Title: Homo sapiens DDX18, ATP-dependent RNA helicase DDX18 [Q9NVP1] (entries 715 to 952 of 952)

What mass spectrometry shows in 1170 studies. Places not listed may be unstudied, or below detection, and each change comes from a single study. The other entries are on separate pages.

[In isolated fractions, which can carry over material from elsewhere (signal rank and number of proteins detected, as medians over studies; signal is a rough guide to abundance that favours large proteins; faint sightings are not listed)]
- keratinocytes, integrin adhesion complexes: no. 380 of 1500 (1 study)
- pancreatic cancer cell lines, nucleus: no. 540 of 2800 (1 study)
- HEK293T cells, extracellular vesicles: no. 660 of 4200 (1 study)
- A549 cells, nucleus: no. 400 of 1500 (1 study)
- BV-173 cells, cell surface: no. 520 of 2500 (1 study)
- engineered vascular tissue, ECM-enriched extract (guanidine): no. 950 of 7800 (1 study)
- ARH-77 cells, cell surface: no. 550 of 2500 (1 study)
- BEL-1 cells, cell surface: no. 540 of 2300 (1 study)
- SH-SY5Y cells, extracellular neuromelanin-like granules: no. 490 of 1900 (1 study)
- HCT116 cells, membranes: no. 560 of 2400 (1 study)
- NCI-H358 cells in decellularized lung scaffold, extracellular matrix extract (Homo sapiens with Rattus norvegicus): no. 640 of 3000 (1 study)
- virions (Zaire ebolavirus with Homo sapiens): no. 690 of 3300 (1 study)
- NCI-H358 tumoroids, extracellular matrix extract: no. 600 of 2500 (1 study)
- SK-BR-3 cells, membranes: no. 590 of 2500 (1 study)
- SH-SY5Y cells, cell surface: no. 580 of 2300 (1 study)
- HEK293T cells, FUS droplets: no. 600 of 2400 (1 study)
- PC-3 cells, membranes: no. 850 of 4600 (1 study)
- K562 cells, lysosomal insoluble fraction: no. 760 of 3600 (1 study)
- PC-3 cells, extracellular vesicles: no. 770 of 3600 (1 study)
- RS4;11 cells, cell surface: no. 680 of 2600 (1 study)
- KOPN-8 cells, cell surface: no. 610 of 2100 (1 study)
- NCCIT cells, membranes: no. 780 of 3400 (1 study)
- SK-N-AS cells, plasma membrane: no. 880 of 4400 (1 study)
- RPE1 cells, DNA-protein cross-links: no. 620 of 2200 (1 study)
- rhabdomyosarcoma cells, membranes: no. 920 of 4500 (1 study)
- RPMI 8226 cells, cell surface: no. 810 of 3400 (1 study)
- IMR-90 cells, insoluble fraction: no. 1200 of 7300 (1 study)
- HEK293 cells, exported nanoparticle-condensate complexes: no. 730 of 2500 (1 study)
- kidney organoids, extracellular matrix: no. 870 of 3500 (1 study)
- KM12L4a cells, culture medium: no. 780 of 2700 (1 study)
- EBV B lymphoblastoid cells, cell surface: no. 800 of 2700 (1 study)
- iPSC-derived cortical neurons, insoluble fraction: no. 910 of 3200 (1 study)
- HBEC34-KT cells, culture medium: no. 1200 of 5000 (1 study)
- NGP cells, plasma membrane: no. 1400 of 5500 (1 study)
- fibroblasts, organelles: no. 1600 of 6700 (1 study)
- Jurkat cells, extracellular vesicles: no. 1300 of 4600 (1 study)
- glioblastoma cells, mitochondria-associated membranes: no. 1800 of 7500 (1 study)

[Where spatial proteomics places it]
- nucleus: U2OS cells, NCI-H1568 cells, NCI-H1975 cells, NCI-H2009 cells, NCI-H727 cells, Flp-In 293 cells, liver, SGBS adipocytes, SGBS preadipocytes, iNeurons, CFBE41o- cells

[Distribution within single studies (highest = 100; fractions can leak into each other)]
- ABC-1 cells 100, RERF-LC-KJ cells 42, PC-3 cells 14
- HCC1569 cells 100, HCC1954 cells 92, HCC1937 cells 77, LCC2 cells 69, down to HCC70 cells 56
- HCC1599 cells 100, HCC2157 cells 87, MDA-MB-468 cells 58, MDA-MB-231 cells 56, down to SUM185PE cells 42
- induced pluripotent stem cells 100, neural progenitor cells 19, cortical neurons 8
- induced pluripotent stem cells 100, embryoid bodies 80, foreskin fibroblasts 50
- ACHN cells 100, Caki-1 cells 48, Caki-2 cells 48, A-498 cells 45, down to ECRF24 cells 25
- HL-60 cells 100, SIG-M5 cells 93, HEL92.1.7 cells 81, PLB-985 cells 80, down to SD-1 cells 44
- RPMI-7951 cells 100, G-361 cells 95, A375 cells 90, SK-MEL-3 cells 69, down to SK-MEL-1 cells 50
- SU.86.86 cells 100, KYSE-270 cells 59, COR-L24 cells 32, TT cells 15
- embryonic stem cells 100, 2102Ep cells 80, foreskin fibroblasts 4
- PNT2 cells membranes 100, SK-BR-3 cells membranes 49, Caco-2 cells membranes 15
- induced pluripotent stem cells 100, iPSC-derived endothelial cells 14, HUVEC 8
- HCT116 cells 100, U2OS cells 97, HEK293T cells 81, RPE1 cells 40
- PLC/PRF/5 cells 100, HepG2 cells 98, HuH-1 cells 92, HuH-6 cells 77, down to SNU-387 cells 31
- SK-MEL-147 cells 100, BLM cells 83, Jurkat cells 78, A431 cells 73, down to MCF7 cells 48
- PLC/PRF/5 cells 100, HepG2 cells 98, HuH-1 cells 93, Huh-6 cells 77, down to SNU-387 cells 31
- JHOC-5 cells 100, ES-2 cells 63, OVSAHO cells 56, IGROV1 cells 55, down to KURAMOCHI cells 27
- fractions of neural stem cells: nucleus 100, cytosol 37, whole 37
- fractions of HEK293T cells: microsomes 100, REEP5-positive ER membrane vesicles 46, whole 38
- fractions of HEK293T cells: microsomes 100, whole 44, SEC61b-positive ER membrane vesicles 32
- fractions of MDA-MB-231 cells: small extracellular vesicles 100, blebbisomes 80, large extracellular vesicles 60, motile vesicles 31

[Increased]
- migrasomes purified from human 786-O renal carcinoma cells | ITM2B knockdown vs control | 1.7x (n=3)
- primary B cells isolated from human peripheral blood and cultured | EBV infection (2 days) vs uninfected | 1.8x (n=3)
- primary B cells isolated from human peripheral blood and cultured | EBV infection (4 days) vs uninfected | 1.9x (n=3)
- primary B cells isolated from human peripheral blood and cultured | EBV infection (7 days) vs uninfected | 1.7x (n=3)
- primary B cells isolated from human peripheral blood and cultured | EBV infection (14 days) vs uninfected | 1.4x (n=3)
- formalin-fixed paraffin-embedded tissue from colorectal cancer patients | primary colorectal cancer tumour vs normal colon tissue | 1.6x (n=16)
- colon tissue from colorectal cancer patients | colorectal cancer tumor vs adjacent normal tissue | 1.9x (n=45)
- colorectal adenocarcinoma tissue of colorectal cancer patients vs colonic mucosa of colorectal cancer patients | colorectal adenocarcinoma vs matched benign colonic mucosa | 2.9x (n=15)
- human cultured cells | cysteine vs untreated | 1.9x (n=3)
- laser-microdissected epithelial cells from human fallopian tube lesions and high-grade serous carcinoma | invasive carcinoma vs FOXJ1-negative epithelium | 1.7x (n=6)
- human HEK293T cells | cPDS vs untreated | 1.5x (n=5)
- human Huh7 hepatoma cells | MERS-CoV infection (24 h) vs mock | 1.4x (n=3)
- polysomes isolated from human Huh7 cells | poliovirus (3 h) vs mock | 2.2x (n=3)
- polysomes isolated from human Huh7 cells | poliovirus (4 h) vs mock | 2.4x (n=3)
- human induced pluripotent stem cells 201B7 vs human dermal fibroblasts HDF1388 in culture | iPSC 201B7 vs parental dermal fibroblasts | 7.5x (n=3)
- small extracellular vesicles from the supernatant of human iPSC-derived astrocytes | JC polyomavirus infection (day 21) vs mock infection | quantified only in JCPyV D21 (n=4)
- human Jurkat T cells | activation for 6 h vs unstimulated | 1.5x (n=3)
- liver tissue from patients with hepatocellular carcinoma | hepatocellular carcinoma tumor vs adjacent non-tumor tissue | 3.1x (n=124)
- formalin-fixed paraffin-embedded liver tissue from patients with hepatocellular carcinoma | lymphocyte-rich hepatocellular carcinoma vs adjacent normal tissue | 2.1x (n=13)
- early-stage non-small cell lung cancer tumours | large cell carcinoma vs adenocarcinoma | 1.3x (n=22)
- human PANC-1 pancreatic cancer cells | PRLX-93936 (500 nM, 10 h) vs DMSO | 1.5x (n=3)
- formalin-fixed paraffin-embedded pancreas tissue from people | pancreatic ductal adenocarcinoma vs normal | 1.8x (n=9)
- laser-microdissected cells from formalin-fixed prostate tissue of a patient with signet ring cell carcinoma | signet ring carcinoma cells vs non-cancerous epithelial cells | 2.5x (n=3)
- human induced pluripotent stem cell-derived retinal pigment epithelium monolayers | 12 h after enzymatic dissociation vs undissociated monolayer | 1.5x (n=3)
- human induced pluripotent stem cell-derived retinal pigment epithelium monolayers | 48 h after enzymatic dissociation vs undissociated monolayer | 1.7x (n=3)
- in vitro differentiated human SGBS adipocytes | 10 µM TBBPA vs DMSO (8 days) | 1.7x (n=4)
- full-thickness skin biopsies from leg wounds of healthy older adults | 2 days after wounding vs 1 day after wounding | 1.4x (n=14)
- human SW620 colorectal adenocarcinoma cells | Pladienolide B (1.5 nM, 48 h) vs untreated | 1.3x (n=3)
- in vitro stimulated primary human T cells | chronic vs acute stimulation at day 8 | 1.9x (n=3)
- culture supernatant of human THP-1 cells | TNF plus cycloheximide (24 h) vs before treatment | 2.4x (n=4)
- human U-2 OS osteosarcoma cells | CPSF6 knockdown vs non-silencing control, both at 37 °C | 1.6x (n=4)
- human U-2 OS osteosarcoma cells | CPSF6 knockdown vs non-silencing control, both at 39 °C | 1.6x (n=4)
- chromatin fraction of human U2OS cells | H2O2 (60 min) vs untreated | 2.3x (n=4)

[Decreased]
- human 22Rv1 prostate cancer cells vs human RWPE-1 benign prostate epithelial cells | 22Rv1 prostate cancer cells vs benign RWPE-1 cells, both in MEM | 3.7x (n=3)
- human A375 melanoma cells | A922500 (DGAT1 inhibitor, 72 h) vs untreated | 1.7x (n=3)
- ascending colon biopsies from pediatric patients | ulcerative colitis affected area vs non-affected area | 4.6x (n=9)
- human ASC/TERT1 adipose-derived mesenchymal stem cells carrying an empty vector | osteogenic induction for 14 days vs growth medium (day 0), mock control cells | 1.8x (n=3)
- human ASC/TERT1 adipose-derived mesenchymal stem cells carrying a control shRNA vector | osteogenic induction for 14 days vs growth medium (day 0), control shRNA cells | 1.7x (n=3)
- chromatin fraction of human BLaER1 cells | 24 h after induction vs uninduced, both DMSO vehicle | 1.8x (n=3)
- engineered cardiac microtissues from human embryonic stem cell-derived cardiomyocytes and fibroblasts | hESC-macrophage engraftment vs no macrophages, day 3 | 1.7x (n=7)
- chronically stimulated human primary CD8+ T cells expanded in culture | TWS119 (7 µmol/L) vs DMSO | 2.6x (n=3)
- human cerebral organoids derived from stem cells | day 43 vs day 0 of differentiation | 1.9x (n=4)
- human cerebral organoids derived from stem cells | day 70 vs day 0 of differentiation | 2.4x (n=4)
- human cerebral organoids derived from stem cells | day 120 vs day 0 of differentiation | 2.4x (n=4)
- 10-week cortical organoids differentiated from human induced pluripotent stem cells vs human induced pluripotent stem cells (UCLiOO017-A-1 line) | cortical organoids (IDMA medium) vs undifferentiated iPSCs | 7.4x (n=3)
- 10-week cortical organoids differentiated from human induced pluripotent stem cells vs human induced pluripotent stem cells (UCLiOO017-A-1 line) | cortical organoids (BrainPhys medium) vs undifferentiated iPSCs | 6.7x (n=3)
- cultured human cells | STM METTL3 inhibitor vs DMSO | 1.4x (n=4)
- human neural stem cells differentiated in culture for 14 days vs human neural stem cells in culture | 14 days of differentiation (PBS) vs undifferentiated | 3.2x (n=3)
- human neocortex-derived neuroepithelial stem cell cultures | 90 days of differentiation vs undifferentiated stem cells | 1.8x (n=3)
- human neocortex-derived neuroepithelial stem cell cultures | 120 days of differentiation vs undifferentiated stem cells | 1.6x (n=2)
- embryoid bodies differentiated from human H9 embryonic stem cells vs human H9 embryonic stem cells | embryoid body differentiation vs undifferentiated stem cells | 1.3x (n=3)
- embryoid bodies differentiated from human HS980 embryonic stem cells vs human HS980 embryonic stem cells | embryoid body differentiation vs undifferentiated stem cells | 1.4x (n=3)
- human EW-3 Ewing sarcoma cells with doxycycline-inducible EWSR1-ERG shRNA | doxycycline-induced EWSR1-ERG knockdown vs untreated | 1.7x (n=3)
- human EW-7 Ewing sarcoma cells with doxycycline-inducible EWSR1-FLI1 shRNA | doxycycline-induced EWSR1-FLI1 knockdown vs untreated | 1.5x (n=3)
- human HCC827 lung adenocarcinoma cells | gefitinib-resistant HCC827/GR vs parental HCC827 | 1.6x (n=3)
- human HCCLM3 hepatocellular carcinoma cells | TGFB1 (10 ng/mL, 48 h) vs untreated | 1.8x (n=3)
- urea-soluble insoluble fraction of human HEK293 cells transfected with huntingtin exon 1 constructs | Httex1 72Q vs Httex1 16Q | 1.8x (n=3)
- mitoplasts from human HEK293 cells | ATPAF1, ATPAF2 and FMC1 triple knockout vs wild type | 1.6x (n=2)
- human HEK293T cells | chronic heat stress 39 °C for 4 days vs 37 °C, Hsp90α knockout | 1.7x (n=3)
- human HEK293T cells | chronic heat stress 39 °C for 4 days vs 37 °C, Hsp90β knockout | 1.6x (n=3)
- human induced pluripotent stem cells undergoing hepatogenic differentiation | day 12 of hepatogenic differentiation vs day 0 undifferentiated | 4x (n=4)
- human induced pluripotent stem cells undergoing hepatogenic differentiation | day 12 of HC3X differentiation vs day 0 undifferentiated | 6.2x (n=4)
- human HL-60 clone 15 cells | sodium butyrate (0.5 mM, 5 days) vs undifferentiated | 1.6x (n=4)
- human HL-60 clone 15 cells | sodium butyrate plus IL-5 (5 days) vs undifferentiated | 1.6x (n=4)
- human hTERT RPE-1 retinal pigment epithelial cells | ionizing radiation-induced senescence vs proliferating cells | 2.7x (n=4)
- human Huh7 hepatoma cells | SARS-CoV infection (48 h) vs mock | 1.3x (n=3)
- human imBMEP-A immortalized bone marrow erythroid progenitor cells | day 7 vs day 0 of differentiation | 11x (n=8)
- induced hepatocytes differentiated from human iPSCs in culture vs human induced pluripotent stem cells | induced hepatocytes vs iPSCs, both control | 2.6x (n=5)
- human iPSC-derived NGN2-induced glutamatergic neurons | differentiation time point 10 vs time point 1 | 2.6x (n=2)
- H9 human embryonic stem cells differentiating into induced neurons by NGN2 induction | day 1 vs day 0 of neuronal differentiation | 2.6x (n=2)
- H9 human embryonic stem cells differentiating into induced neurons by NGN2 induction | day 2 vs day 0 of neuronal differentiation | 2.9x (n=2)
- H9 human embryonic stem cells differentiating into induced neurons by NGN2 induction | day 4 vs day 0 of neuronal differentiation | 3.1x (n=2)
- H9 human embryonic stem cells differentiating into induced neurons by NGN2 induction | day 6 vs day 0 of neuronal differentiation | 3.1x (n=2); this study has 3 more such comparisons
- human iPSC-derived cells carrying doxycycline-inducible NGN2, cultured feeder-free | day 7 of neuronal induction vs undifferentiated iPSCs | 3.5x (n=3)
- human iPSC-derived cells carrying doxycycline-inducible NGN2, cultured feeder-free | day 14 of neuronal induction vs undifferentiated iPSCs | 3.2x (n=3)
- human iPSC-derived cardiomyocytes | day 60 vs day 5 of maturation, wild type | 3.9x (n=3)
- human iPSC-derived endothelial cells vs human induced pluripotent stem cells | iPSC-derived endothelial cells (day 21) vs undifferentiated iPSCs | 5.5x (n=3)
- human induced pluripotent stem cells differentiated into keratinocytes in culture | day 17 of differentiation vs day 0 | 2.9x (n=5)
- human KOLF2.1J iPSCs differentiated into neurons in culture | day 7 of neuronal differentiation vs undifferentiated iPSCs | 1.6x (n=5)
- human KOLF2.1J iPSCs differentiated into neurons in culture | day 10 of neuronal differentiation vs undifferentiated iPSCs | 2.6x (n=5)
- human KOLF2.1J iPSCs differentiated into neurons in culture | day 14 of neuronal differentiation vs undifferentiated iPSCs | 2.9x (n=5)
- human KOLF2.1J iPSCs differentiated into neurons in culture | day 21 of neuronal differentiation vs undifferentiated iPSCs | 3.4x (n=5)
- human KOLF2.1J iPSCs differentiated into neurons in culture | day 28 of neuronal differentiation vs undifferentiated iPSCs | 4x (n=5)
- human Ff-I01 iPSCs differentiated into hepatocyte-like cells in 2D culture | day 11 of differentiation vs day 0 iPSCs | 1.4x (n=3)
- human Ff-I01 iPSCs differentiated into hepatocyte-like cells in 2D culture | day 13 of differentiation vs day 0 iPSCs | 1.9x (n=3)
- human Ff-I01 iPSCs differentiated into hepatocyte-like cells in 2D culture | day 17 of differentiation vs day 0 iPSCs | 2.2x (n=2)
- human Ff-I01 iPSCs differentiated into hepatocyte-like cells in 2D culture | day 21 of differentiation vs day 0 iPSCs | 2.6x (n=3)
- human jejunal enteroids derived from adult stem cells | basal-out suspension culture vs Matrigel culture, both in differentiation medium for 6 days | 1.7x (n=4)
- human jejunal enteroids derived from adult stem cells | apical-out suspension culture vs Matrigel culture, both in differentiation medium for 6 days | 3x (n=4)
- human K029A melanoma cells | chronic BRAF-inhibitor resistant vs parental, both DMSO-treated | 1.4x (n=3)
- lysosomes isolated by Lyso-IP from human K562 CRISPRi cells (total lysosomal extract) | ATP6V1E1 knockdown vs non-targeting control | 2.6x (n=3)
- human LNCaP prostate cancer cells vs human RWPE-1 benign prostate epithelial cells | LNCaP prostate cancer cells vs benign RWPE-1 cells, both in MEM | 2.2x (n=3)
- human LNCaP cells grown in charcoal-stripped serum medium | 10 nM R1881 vs ethanol vehicle | 1.6x (n=3)
- human LUHMES cells differentiated towards neurons in culture | day 15 of differentiation vs day 0, wild type | 3.6x (n=3)
- membrane proteins from human lung adenocarcinoma cell lines | CL1-5 cell line vs CL1-0 cell line | quantified only in CL1-0 (n=3)
- human MCF10A cells | TGF-β1 (10 days) vs untreated | 1.4x (n=2)
- human MCF-7 breast cancer cells FACS-sorted from 3D spheroids | co-culture with neural progenitor cells vs spheroids alone | 1.3x (n=4)
- human MCF7 breast cancer cells | STARD7 shRNA knockdown vs control shRNA | 1.5x (n=3)
- human MDA-MB-231 breast cancer cells | palbociclib (7 days) vs DMSO, in serum-containing medium | 2.9x (n=2)
- human MDA-MB-231 breast cancer cells | palbociclib (7 days) vs DMSO, serum-free medium for the last 24 h | 2.3x (n=3)
- human MDA-MB-231 triple-negative breast cancer cells | radioresistant vs parental (radiosensitive) | 1.5x (n=3)
- in vitro polarized macrophages derived from blood monocytes of healthy donors | M1 polarization (LPS + IFN-gamma) vs M2 polarization (IL-4 + IL-13) | 1.7x (n=3)
- human iPSC-derived patterned motor neurons | differentiation time point 10 vs time point 1 | 2.5x (n=2)
- primary human myotubes differentiated in culture from skeletal muscle myoblasts in serum-free medium | IGF1 supplementation vs none, day 10 of differentiation | 1.6x (n=4)
- primary human myotubes differentiated in culture from skeletal muscle myoblasts in serum-free medium | day 10 vs day 1 of differentiation, with IGF1 | 1.6x (n=4)
- neural progenitor cells differentiated from human induced pluripotent stem cells vs human induced pluripotent stem cells | neural progenitor cells vs pluripotent stem cells | 4.6x (n=6)
- 3D neural stem cell spheroids derived from human SBAD2 iPSCs by neural induction vs human SBAD2 induced pluripotent stem cells | day 21 neural stem cells vs day 0 iPSCs | 3.2x (n=5)
- human high-grade serous ovarian cancer cells | MEK inhibitor (72 h) vs DMSO | 2.3x (n=3)
- human PANC-1 pancreatic cancer cells | RMC-7977 (168 h) vs DMSO | 1.7x (n=3)
- human PaTu-8902 pancreatic cancer cells | 500 nM brequinar (7 days) vs DMSO | 1.5x (n=3)
- human PaTu-8902 pancreatic cancer cells | 5 uM brequinar (7 days) vs DMSO | 2.5x (n=3)
- human PC3 prostate cancer cells vs human RWPE-1 benign prostate epithelial cells | PC3 prostate cancer cells vs benign RWPE-1 cells, both in MEM | 2x (n=3)
- human ReNcell neural stem cells differentiated into neurons | day 3 vs day 0 of neuronal induction, 2D culture | 1.9x (n=2)
- human ReNcell neural stem cells differentiated into neurons | day 8 vs day 0 of neuronal induction, 2D culture | 2.6x (n=2)
- human ReNcell neural stem cells differentiated into neurons | day 18 vs day 0 of neuronal induction, 2D culture | 2.7x (n=2)
- human ReNcell neural stem cells differentiated into neurons | day 3 vs day 0 of neuronal induction, 3D culture | 1.9x (n=2); this study has 2 more such comparisons
- human RPE1 cells arrested in G1 with palbociclib | palbociclib 6 days vs 2 days | 1.3x (n=3)
- DNA-cross-linked proteins purified (PxP) from human RPE1 cells | 6 h recovery vs no recovery after 1.75 mM formaldehyde, wild type | 3.2x (n=3)
- human SH-SY5Y neuroblastoma cells | retinoic acid (7 days) vs vehicle | 2x (n=3)
- human SH-SY5Y neuroblastoma cells | differentiated vs undifferentiated, wild type | 1.6x (n=3)
- human SH-SY5Y neuroblastoma cells | FT671 vs DMSO, undifferentiated | 1.8x (n=3)
- human SH-SY5Y neuroblastoma cells | retinoic acid in 10% FBS for 6 days vs undifferentiated | 2.1x (n=3)
- human SH-SY5Y neuroblastoma cells | retinoic acid then retinoic acid plus TPA in 10% FBS for 6 days vs undifferentiated | 2.3x (n=3)
- human SH-SY5Y neuroblastoma cells | retinoic acid in 3% FBS for 6 days vs undifferentiated | 2.5x (n=3)
- human SH-SY5Y neuroblastoma cells | retinoic acid then retinoic acid plus TPA in 3% FBS for 6 days vs undifferentiated | 2.4x (n=3)
- human pluripotent stem cells differentiating into cerebral organoids | 8 days vs 0 min of differentiation | 1.4x (n=4)
- PMA-differentiated human THP-1 macrophages vs human THP-1 cells | PMA-differentiated M0 macrophages vs undifferentiated THP-1 monocytes | 2.2x (n=3)
- human WI-38 fibroblast cells | aging vs control | 2.2x

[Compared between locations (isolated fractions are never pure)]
- Homo sapiens | embryonal carcinoma cells vs foreskin fibroblasts | 23x higher (n=3)
- archival FFPE triple-negative breast cancer tissue, laser-microdissected cellular neighborhoods | immune-enriched vs tumor-enriched cellular neighborhood | 1.6x lower (n=4)
- Homo sapiens CD4+ T cells | nucleus vs cytosol, resting cells | 12x higher (n=3)
- cortical brain tissue of healthy adult humans | isolated cerebral vessels vs bulk cortical tissue | 3.4x higher (n=4)
- microdissected layers of human developing neocortex | cortical plate vs ventricular zone | 2.2x lower (n=4, technical repeats)
- Homo sapiens cultured cells | nucleus vs cytoplasm in mock-infected cells | 370x higher (n=4)
- Homo sapiens | embryonic stem cells vs foreskin fibroblasts | 27x higher (n=3)
- Homo sapiens | fibroblasts vs embryonic stem cells | 1.7x lower (n=3)
- Homo sapiens | fibroblasts vs iPSCs | 2x lower (n=3)
- Homo sapiens | foreskin fibroblasts vs H9 embryonic stem cells | 1.4x lower (n=3)
- Homo sapiens | foreskin fibroblasts vs HS980 embryonic stem cells | 1.7x lower (n=3)
- Homo sapiens foreskin fibroblasts | nuclear vs cytoplasmic fraction, mock-infected | 24x higher (n=3)
- Homo sapiens HEK293F cells | nuclear fraction vs cytoplasmic fraction | 10x higher (n=4)
- human HEK293T cells expressing cleavable epitope-tagged REEP5 | microsomes vs cell lysate | 2.5x higher (n=3)
- human HEK293T cells expressing cleavable epitope-tagged SEC61b | microsomes vs cell lysate | 2.2x higher (n=3)
- Homo sapiens | HepG2 cells vs PH5CH hepatocytes | 1.8x higher (n=3)
- Homo sapiens | HUVECs vs iPSCs | 8.5x lower (n=3)
- Homo sapiens | KURAMOCHI vs OVSAHO cells | 2.1x lower (n=6)
- Homo sapiens | KURAMOCHI vs NIHOVCAR3 cells | 1.8x lower (n=6)
- Homo sapiens | KURAMOCHI vs CAOV3 cells | 1.6x lower (n=6)
- sorted cells of the IDH1-mutant astrocytoma-derived line LGG275 after growth factor withdrawal | CD44-negative GLAST-negative oligodendrocyte-like cells vs CD44-positive GLAST-positive astrocyte-like cells | 2x higher (n=3)
- Homo sapiens | low-density vs normal-density neutrophils, both from G-CSF-treated donors | 17x higher (n=6)
- Homo sapiens | MCF-7 vs HEK293 cells | 1.5x lower (n=3)
- extracellular vesicles from human MDA-MB-231 breast cancer cells | MoVes vs small EVs | 3.1x lower (n=3)
- human neural stem cells | nucleus vs whole cell input | 2.7x higher (n=4)
- human neural stem cells | nucleus vs cytosol | 2.7x higher (n=4)
- Homo sapiens | hSYN1::dTomato+ neurons vs SOX2::EGFP+ progenitors at day 40 | 1.4x lower (n=3)
- Homo sapiens | islets vs exocrine tissue, non-pregnant | 1.9x lower (n=6)
- Homo sapiens | skull vs pelvis | 1.6x lower (n=15)
- human SW480 colorectal cancer cells | small extracellular vesicles vs cell lysate | quantified only in SW480 lysate (n=3)
- human SW480 colorectal cancer cells | small membrane-bound remnants vs cell lysate | quantified only in SW480 lysate (n=3)
- human SW620 colorectal cancer cells | small membrane-bound remnants vs cell lysate | quantified only in SW620 lysate (n=3)

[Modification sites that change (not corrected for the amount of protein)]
- K411 acetylation (Q9NVP1): human HAP1 cells | HDAC3 knockout with catalytically inactive HDAC3 vs wild type | 1.4x higher (n=3)
- K458 acetylation (Q9NVP1): human HAP1 cells | HDAC3 knockout with catalytically inactive HDAC3 vs wild type | 1.9x higher (n=3)
- K571 acetylation (Q9NVP1): human HAP1 cells | HDAC3 knockout with catalytically inactive HDAC3 vs wild type | 1.4x higher (n=3)
- K577 acetylation (Q9NVP1): human HAP1 cells | HDAC3 knockout with catalytically inactive HDAC3 vs wild type | 1.4x higher (n=3)
- K584 acetylation (Q9NVP1): human HAP1 cells | HDAC3 knockout with catalytically inactive HDAC3 vs wild type | 1.4x higher (n=3)
- K645 acetylation (Q9NVP1): human HAP1 cells | HDAC3 knockout with catalytically inactive HDAC3 vs wild type | 1.3x higher (n=3)
- S105 phosphorylation (Q9NVP1): human BL-2 Burkitt lymphoma cells | 30 min anti-IgM stimulation vs unstimulated, both with DMSO solvent | 1.9x lower (n=2)
- S107 phosphorylation (Q9NVP1): human BL-2 Burkitt lymphoma cells | 30 min anti-IgM stimulation vs unstimulated, both with DMSO solvent | 1.8x lower (n=2)
- S136 phosphorylation (Q9NVP1): human MIA PaCa-2 pancreatic cancer cells | MRTX1257 (24 h) vs DMSO | 2.2x higher (n=4)
- S136 phosphorylation (Q9NVP1): human pluripotent stem cells differentiating into cerebral organoids | 1 day vs 0 min of differentiation | 1.3x lower (n=4)
- S136 phosphorylation (Q9NVP1): human pluripotent stem cells differentiating into cerebral organoids | 8 days vs 0 min of differentiation | 1.7x lower (n=4)
- S563 phosphorylation (Q9NVP1): human skin-derived mast cells cultured from skin | SCF (30 min) vs untreated | quantified only in SCF 30 min (n=3)
- S563 phosphorylation (Q9NVP1): human skin-derived mast cells cultured from foreskin tissue | SCF (30 min) vs untreated | quantified only in SCF 30 min (n=3)
- S74 phosphorylation (Q9NVP1): human pancreatic ductal adenocarcinoma cells | copanlisib (24 h) vs vehicle control (24 h) | 2x lower (n=3)
- S74 phosphorylation (Q9NVP1): human pancreatic ductal adenocarcinoma cells | copanlisib plus subasumstat (24 h) vs vehicle control (24 h) | 1.7x lower (n=3)
- S86 phosphorylation (Q9NVP1): human BL-2 Burkitt lymphoma cells | 30 min anti-IgM stimulation vs unstimulated, both with DMSO solvent | 1.5x lower (n=2)
- S86 phosphorylation (Q9NVP1): human Jurkat T cells | activation for 6 h vs unstimulated | 2.4x higher (n=3)
- S86 phosphorylation (Q9NVP1): human PANC-1 pancreatic carcinoma cells | vvDD-IL2 vaccinia virus infection vs mock | 2.1x lower (n=4)
- T360 phosphorylation (Q9NVP1): human SU-DHL-4 cells | additional 10% serum (10 min) vs untreated | 18x higher (n=4)